GUSB – Beta-glucuronidase in Canis lupus

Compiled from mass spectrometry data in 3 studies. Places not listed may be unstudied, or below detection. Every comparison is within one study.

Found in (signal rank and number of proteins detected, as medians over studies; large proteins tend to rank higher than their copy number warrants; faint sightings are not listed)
endothelial colony-forming cells: #990 of 7200 (1 study)
mammary tumor: #930 of 2000 (1 study)

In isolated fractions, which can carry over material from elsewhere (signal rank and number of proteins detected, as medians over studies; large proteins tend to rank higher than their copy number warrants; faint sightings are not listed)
duodenum, mucus: #700 of 3300 (1 study)
jejunum, mucus: #740 of 3500 (1 study)
ileum, mucus: #720 of 3100 (1 study)
distal colon, mucus: #820 of 3600 (1 study)
cecum, mucus: #720 of 2700 (1 study)
proximal colon, mucus: #780 of 3200 (1 study)